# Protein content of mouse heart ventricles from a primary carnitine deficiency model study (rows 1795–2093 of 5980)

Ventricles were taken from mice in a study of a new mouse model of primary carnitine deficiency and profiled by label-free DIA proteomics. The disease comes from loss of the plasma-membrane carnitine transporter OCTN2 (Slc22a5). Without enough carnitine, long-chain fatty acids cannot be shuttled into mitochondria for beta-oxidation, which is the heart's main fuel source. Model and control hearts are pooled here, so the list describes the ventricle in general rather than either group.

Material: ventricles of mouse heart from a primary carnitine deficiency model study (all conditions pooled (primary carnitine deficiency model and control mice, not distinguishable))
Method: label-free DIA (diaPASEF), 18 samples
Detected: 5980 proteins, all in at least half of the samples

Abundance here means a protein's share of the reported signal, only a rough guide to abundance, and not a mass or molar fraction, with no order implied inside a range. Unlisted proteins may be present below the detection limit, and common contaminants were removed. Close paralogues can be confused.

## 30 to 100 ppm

| gene | protein name |
| --- | --- |
| Aars1 | Alanine--tRNA ligase, cytoplasmic |
| Abat | 4-aminobutyrate aminotransferase, mitochondrial |
| Actr10 | Actin-related protein 10 |
| Actr1b | Beta-centractin |
| Acy1 | Aminoacylase-1 |
| Adamtsl5 | ADAMTS-like 5 |
| Adcy6 | Adenylate cyclase type 6 |
| Afm | Afamin |
| Agfg1 | Arf-GAP domain and FG repeat-containing protein 1 |
| Agpat2 | 1-acyl-sn-glycerol-3-phosphate acyltransferase beta |
| Aimp2 | Aminoacyl tRNA synthase complex-interacting multifunctional protein 2 |
| Akap1 | A-kinase anchor protein 1, mitochondrial |
| Aldh1l2 | Mitochondrial 10-formyltetrahydrofolate dehydrogenase |
| Anxa1 | Annexin A1 |
| Api5 | Apoptosis inhibitor 5 |
| Apmap | Adipocyte plasma membrane-associated protein |
| Apoc1 | Apolipoprotein C-I |
| Arcn1 | Coatomer subunit delta |
| Arf6 | ADP-ribosylation factor 6 |
| Arhgap39 | Rho GTPase-activating protein 39 |
| Arih1 | E3 ubiquitin-protein ligase ARIH1 |
| Atpaf2 | ATP synthase mitochondrial F1 complex assembly factor 2 |
| Bicd2 | Protein bicaudal D homolog 2 |
| Bles03 | UPF0696 protein C11orf68 homolog |
| Bnip1 | Vesicle transport protein SEC20 |
| Bola2 | BolA-like protein 2 |
| Bola3 | BolA-like protein 3 |
| Btf3l4 | Transcription factor BTF3 homolog 4 |
| C4b | Complement C4-B |
| Cacna1c | Voltage-dependent L-type calcium channel subunit alpha-1C |
| Calu | Calumenin |
| Camk1 | Calcium/calmodulin-dependent protein kinase type 1 |
| Capn1 | Calpain-1 catalytic subunit |
| Ccdc127 | Coiled-coil domain-containing protein 127 |
| Cd151 | CD151 antigen |
| Cdk5 | Cyclin-dependent kinase 5 |
| Cfb | Complement factor B |
| Cfi | Complement factor I |
| Chchd4 | Mitochondrial intermembrane space import and assembly protein 40 |
| Chmp2b | Charged multivesicular body protein 2b |
| Chmp3 | Charged multivesicular body protein 3 |
| Chp1 | Calcineurin B homologous protein 1 |
| Clasp1 | CLIP-associating protein 1 |
| Cnn3 | Calponin-3 |
| Cobll1 | Cordon-bleu protein-like 1 |
| Col5a3 | Collagen type V alpha 3 chain |
| Cops8 | COP9 signalosome complex subunit 8 |
| Coro1a | Coronin-1A |
| Cox19 | Cytochrome c oxidase assembly protein COX19 |
| Cryl1 | Lambda-crystallin homolog |
| Ctsz | Cathepsin Z |
| Cul1 | Cullin-1 |
| Cul2 | Cullin-2 |
| Cyrib | CYFIP-related Rac1 interactor B |
| Dap3 | Small ribosomal subunit protein mS29 |
| Dazap1 | DAZ-associated protein 1 |
| Dctn4 | Dynactin subunit 4 |
| Dennd4b | DENN domain-containing protein 4B |
| Dhrs1 | Dehydrogenase/reductase SDR family member 1 |
| Dhx15 | ATP-dependent RNA helicase DHX15 |
| Dmac1 | Distal membrane-arm assembly complex protein 1 |
| Eif2b4 | Translation initiation factor eIF2B subunit delta |
| Eif2s2 | Eukaryotic translation initiation factor 2 subunit 2 |
| Eif3l | Eukaryotic translation initiation factor 3 subunit L |
| Eif4a3 | Eukaryotic initiation factor 4A-III |
| Eif4g1 | Eukaryotic translation initiation factor 4 gamma 1 |
| Eif4g2 | Eukaryotic translation initiation factor 4 gamma 2 |
| Eif4g3 | Eukaryotic translation initiation factor 4 gamma 3 |
| Eng | Endoglin |
| Entpd1 | Ectonucleoside triphosphate diphosphohydrolase 1 |
| Entpd2 | Ectonucleoside triphosphate diphosphohydrolase 2 |
| Etfrf1 | Electron transfer flavoprotein regulatory factor 1 |
| F13a1 | Coagulation factor XIII A chain |
| Fabp7 | Fatty acid-binding protein, brain |
| Fadd | FAS-associated death domain protein |
| Farsa | Phenylalanine--tRNA ligase alpha subunit |
| Fcho2 | F-BAR domain only protein 2 |
| Fdxr | NADPH:adrenodoxin oxidoreductase, mitochondrial |
| Flad1 | FAD synthase |
| Fmo2 | Dimethylaniline monooxygenase [N-oxide-forming] 2 |
| Ftl1 | Ferritin light chain 1 |
| Gadd45gip1 | Large ribosomal subunit protein mL64 |
| Gatc | Glutamyl-tRNA(Gln) amidotransferase subunit C, mitochondrial |
| Gcat | 2-amino-3-ketobutyrate coenzyme A ligase, mitochondrial |
| Gdpd1 | Lysophospholipase D GDPD1 |
| Ggct | Gamma-glutamylcyclotransferase |
| Gimap4 | GTPase IMAP family member 4 |
| Gmfb | Glia maturation factor beta |
| Gmppb | Mannose-1-phosphate guanylyltransferase catalytic subunit beta |
| Gng12 | Guanine nucleotide-binding protein G(I)/G(S)/G(O) subunit gamma-12 |
| Gnpat | Dihydroxyacetone phosphate acyltransferase |
| Gpihbp1 | Glycosylphosphatidylinositol-anchored high density lipoprotein-binding protein 1 |
| Gspt1 | Eukaryotic peptide chain release factor GTP-binding subunit ERF3A |
| Gss | Glutathione synthetase |
| Gstm4 | Glutathione S-transferase Mu 4 |
| H2ac21 | Histone H2A type 2-B |
| Hacd1 | Very-long-chain (3R)-3-hydroxyacyl-CoA dehydratase 1 |
| Hdhd5 | Haloacid dehalogenase-like hydrolase domain-containing 5 |
| Hdlbp | Vigilin |
| Hebp1 | Heme-binding protein 1 |
| Hm13 | Signal peptide peptidase |
| Hmga1 | High mobility group protein HMG-I/HMG-Y |
| Hmgb2 | High mobility group protein B2 |
| Hnrnpf | Heterogeneous nuclear ribonucleoprotein F |
| Hnrnph3 | Heterogeneous nuclear ribonucleoprotein H3 |
| Hnrnpul2 | Heterogeneous nuclear ribonucleoprotein U-like protein 2 |
| Hsdl1 | Inactive hydroxysteroid dehydrogenase-like protein 1 |
| Hspbp1 | Hsp70-binding protein 1 |
| Huwe1 | E3 ubiquitin-protein ligase HUWE1 |
| Igfbp7 | Insulin-like growth factor-binding protein 7 |
| Ighv1-82 | Immunoglobulin heavy variable 1-82 |
| Igkv5-39 | Immunoglobulin kappa variable 5-39 |
| Ilf3 | Interleukin enhancer-binding factor 3 |
| Inpp5a | Inositol polyphosphate-5-phosphatase A |
| Irgm1 | Immunity-related GTPase family M protein 1 |
| Itfg2 | KICSTOR complex protein ITFG2 |
| Itga1 | Integrin alpha-1 |
| Itga6 | Integrin alpha-6 |
| Itpa | Inosine triphosphate pyrophosphatase |
| Kdm1a | Lysine-specific histone demethylase 1A |
| Khdrbs1 | KH domain-containing, RNA-binding, signal transduction-associated protein 1 |
| Kif1c | Kinesin-like protein KIF1C |
| Lactb | Serine beta-lactamase-like protein LACTB, mitochondrial |
| Lamtor1 | Ragulator complex protein LAMTOR1 |
| Lbr | Delta(14)-sterol reductase LBR |
| Lcmt1 | Leucine carboxyl methyltransferase 1 |
| Limch1 | LIM and calponin homology domains-containing protein 1 |
| Lipe | Hormone-sensitive lipase |
| Lmod1 | Leiomodin-1 |
| Lrrc39 | Leucine-rich repeat-containing protein 39 |
| Lsm12 | Protein LSM12 |
| Ltbp4 | Latent-transforming growth factor beta-binding protein 4 |
| Maip1 | m-AAA protease-interacting protein 1, mitochondrial |
| Manf | Mesencephalic astrocyte-derived neurotrophic factor |
| Map2k2 | Dual specificity mitogen-activated protein kinase kinase 2 |
| Map2k4 | Dual specificity mitogen-activated protein kinase kinase 4 |
| Mapk9 | Mitogen-activated protein kinase 9 |
| Mapre3 | Microtubule-associated protein RP/EB family member 3 |
| Mars1 | Methionine--tRNA ligase, cytoplasmic |
| Mcam | Cell surface glycoprotein MUC18 |
| Metap2 | Methionine aminopeptidase 2 |
| Mfn2 | Mitofusin-2 |
| Mien1 | Migration and invasion enhancer 1 |
| Mlf1 | Myeloid leukemia factor 1 |
| Mlip | Muscular LMNA-interacting protein |
| Mrpl10 | Large ribosomal subunit protein uL10m |
| Mrpl16 | Large ribosomal subunit protein uL16m |
| Mrpl19 | Large ribosomal subunit protein bL19m |
| Mrpl22 | Large ribosomal subunit protein uL22m |
| Mrpl3 | Large ribosomal subunit protein uL3m |
| Mrpl4 | Large ribosomal subunit protein uL4m |
| Mrpl58 | Large ribosomal subunit protein mL62 |
| Mrps14 | Small ribosomal subunit protein uS14m |
| Mrps18b | Small ribosomal subunit protein mS40 |
| Mrps26 | Small ribosomal subunit protein mS26 |
| Mrps6 | Small ribosomal subunit protein bS6m |
| Mrps9 | Small ribosomal subunit protein uS9m |
| Mtfr1l | Mitochondrial fission regulator 1-like |
| Mtm1 | Myotubularin |
| Mypn | Myopalladin |
| Myzap | Myocardial zonula adherens protein |
| Naalad2 | N-acetylated-alpha-linked acidic dipeptidase 2 |
| Nadk2 | NAD kinase 2, mitochondrial |
| Nae1 | NEDD8-activating enzyme E1 regulatory subunit |
| Nagk | N-acetyl-D-glucosamine kinase |
| Nans | N-acetylneuraminate-9-phosphate synthase |
| Nars2 | Asparaginyl-tRNA synthetase |
| Ncln | BOS complex subunit NCLN |
| Nenf | Neudesin |
| Nme3 | Nucleoside diphosphate kinase 3 |
| Nmt1 | Glycylpeptide N-tetradecanoyltransferase 1 |
| Nomo1 | BOS complex subunit NOMO1 |
| Nptn | Neuroplastin |
| Nucb1 | Nucleobindin-1 |
| Obsl1 | Obscurin-like protein 1 |
| Oga | Protein O-GlcNAcase |
| Osbp | Oxysterol-binding protein 1 |
| Osbpl1a | Oxysterol-binding protein-related protein 1 |
| Pakap | Paralemmin A kinase anchor protein |
| Pals2 | Protein PALS2 |
| Pars2 | Probable proline--tRNA ligase, mitochondrial |
| Pcyox1 | Prenylcysteine oxidase 1 |
| Pcyt1a | Choline-phosphate cytidylyltransferase A |
| Pdap1 | 28 kDa heat- and acid-stable phosphoprotein |
| Pdcd10 | Programmed cell death protein 10 |
| Pdia4 | Protein disulfide-isomerase A4 |
| Pdlim7 | PDZ and LIM domain protein 7 |
| Pdxk | Pyridoxal kinase |
| Pf4 | Platelet factor 4 |
| Pfdn1 | Prefoldin subunit 1 |
| Pgm2 | Phosphopentomutase |
| Pitpnb | Phosphatidylinositol transfer protein beta isoform |
| Pm20d2 | Xaa-Arg dipeptidase |
| Pnpla8 | Calcium-independent phospholipase A2-gamma |
| Pnpo | Pyridoxine-5'-phosphate oxidase |
| Podxl | Podocalyxin |
| Pon1 | Serum paraoxonase/arylesterase 1 |
| Ppbp | Chemokine subfamily B Cys-X-Cys |
| Ppm1k | Protein phosphatase Mn(2+)-dependent 1K |
| Ppme1 | Protein phosphatase methylesterase 1 |
| Ppp2r2a | Serine/threonine-protein phosphatase 2A 55 kDa regulatory subunit B alpha isoform |
| Ppp5c | Serine/threonine-protein phosphatase 5 |
| Pptc7 | Protein phosphatase PTC7 homolog |
| Prkab1 | 5'-AMP-activated protein kinase subunit beta-1 |
| Prmt5 | Protein arginine N-methyltransferase 5 |
| Prps2 | Ribose-phosphate pyrophosphokinase 2 |
| Prxl2a | Peroxiredoxin-like 2A |
| Psmd5 | 26S proteasome non-ATPase regulatory subunit 5 |
| Ptcd1 | Pentatricopeptide repeat-containing protein 1, mitochondrial |
| Ptcd2 | Pentatricopeptide repeat-containing protein 2, mitochondrial |
| Pter | N-acetyltaurine hydrolase |
| Ptpa | Serine/threonine-protein phosphatase 2A activator |
| Qrsl1 | Glutamyl-tRNA(Gln) amidotransferase subunit A, mitochondrial |
| Rab5a | Ras-related protein Rab-5A |
| Rabggtb | Geranylgeranyl transferase type-2 subunit beta |
| Ranbp2 | E3 SUMO-protein ligase RanBP2 |
| Rars2 | Probable arginine--tRNA ligase, mitochondrial |
| Rasip1 | Ras-interacting protein 1 |
| Rbm3 | RNA-binding protein 3 |
| Rbm39 | RNA-binding protein 39 |
| Rbx1 | E3 ubiquitin-protein ligase RBX1 |
| Rcc1 | Regulator of chromosome condensation |
| Rexo2 | Oligoribonuclease, mitochondrial |
| Rnf114 | E3 ubiquitin-protein ligase RNF114 |
| Rnpep | Aminopeptidase B |
| Rpl37a | Large ribosomal subunit protein eL43 |
| Rpl38 | Large ribosomal subunit protein eL38 |
| Rps24 | Small ribosomal subunit protein eS24 |
| Rragc | Ras-related GTP-binding protein C |
| Ruvbl1 | RuvB-like 1 |
| Safb | Scaffold attachment factor B1 |
| Sbds | Ribosome maturation protein SBDS |
| Scaf8 | SR-related and CTD-associated factor 8 |
| Scrn3 | Secernin-3 |
| Septin8 | Septin-8 |
| Sf3b2 | Splicing factor 3B subunit 2 |
| Sf3b3 | Splicing factor 3B subunit 3 |
| Sh3glb2 | Endophilin-B2 |
| Skp1 | S-phase kinase-associated protein 1 |
| Slc29a1 | Equilibrative nucleoside transporter 1 |
| Smim8 | Small integral membrane protein 8 |
| Snap47 | Synaptosomal-associated protein 47 |
| Snrnp40 | U5 small nuclear ribonucleoprotein 40 kDa protein |
| Spag9 | C-Jun-amino-terminal kinase-interacting protein 4 |
| Spcs3 | Signal peptidase complex subunit 3 |
| Spta1 | Spectrin alpha chain, erythrocytic 1 |
| Srp9 | Signal recognition particle 9 kDa protein |
| Srprb | Signal recognition particle receptor subunit beta |
| Srrm2 | Serine/arginine repetitive matrix protein 2 |
| Ssr4 | Translocon-associated protein subunit delta |
| Stat3 | Signal transducer and activator of transcription 3 |
| Stat5b | Signal transducer and activator of transcription 5B |
| Steap4 | Metalloreductase STEAP4 |
| Stoml2 | Stomatin-like protein 2, mitochondrial |
| Strap | Serine-threonine kinase receptor-associated protein |
| Strn3 | Striatin-3 |
| Sub1 | Activated RNA polymerase II transcriptional coactivator p15 |
| Svil | Supervillin |
| Tamm41 | Phosphatidate cytidylyltransferase, mitochondrial |
| Tefm | Transcription elongation factor, mitochondrial |
| Tfrc | Transferrin receptor protein 1 |
| Tgfb1i1 | Transforming growth factor beta-1-induced transcript 1 protein |
| Thbd | Thrombomodulin |
| Them4 | Acyl-coenzyme A thioesterase THEM4 |
| Thop1 | Thimet oligopeptidase |
| Timm10b | Mitochondrial import inner membrane translocase subunit Tim10 B |
| Tinagl1 | Tubulointerstitial nephritis antigen-like |
| Tmed7 | Transmembrane p24-trafficking protein 7 |
| Tmem186 | Transmembrane protein 186 |
| Tmlhe | Trimethyllysine dioxygenase, mitochondrial |
| Tmx3 | Protein disulfide-isomerase TMX3 |
| Tnni3k | Serine/threonine-protein kinase TNNI3K |
| Tomm40l | Mitochondrial import receptor subunit TOM40B |
| Tpp1 | Tripeptidyl-peptidase 1 |
| Tppp3 | Tubulin polymerization-promoting protein family member 3 |
| Trappc3 | Trafficking protein particle complex subunit 3 |
| Trmu | Mitochondrial tRNA-specific 2-thiouridylase 1 |
| Tsc22d1 | TSC22 domain family protein 1 |
| Tsg101 | Tumor susceptibility gene 101 protein |
| Tstd3 | Thiosulfate sulfurtransferase/rhodanese-like domain-containing protein 3 |
| Txn2 | Thioredoxin, mitochondrial |
| Txndc12 | Thioredoxin domain-containing protein 12 |
| Txndc5 | Thioredoxin domain-containing protein 5 |
| U2af2 | Splicing factor U2AF 65 kDa subunit |
| Ube2r2 | Ubiquitin-conjugating enzyme E2 R2 |
| Ubqln2 | Ubiquilin-2 |
| Ufd1 | Ubiquitin recognition factor in ER-associated degradation protein 1 |
| Uggt1 | UDP-glucose:glycoprotein glucosyltransferase 1 |
| Upf1 | Regulator of nonsense transcripts 1 |
| Vars2 | Valine--tRNA ligase, mitochondrial |
| Vps4a | Vacuolar protein sorting-associated protein 4A |
| Vtn | Vitronectin |
| Vwa1 | von Willebrand factor A domain-containing protein 1 |
| Wbp2 | WW domain-binding protein 2 |
| Wfs1 | Wolframin |
| Yap1 | Transcriptional coactivator YAP1 |
| Ybx3 | Y-box-binding protein 3 |
| Yme1l1 | ATP-dependent zinc metalloprotease YME1L1 |
| Zyx | Zyxin |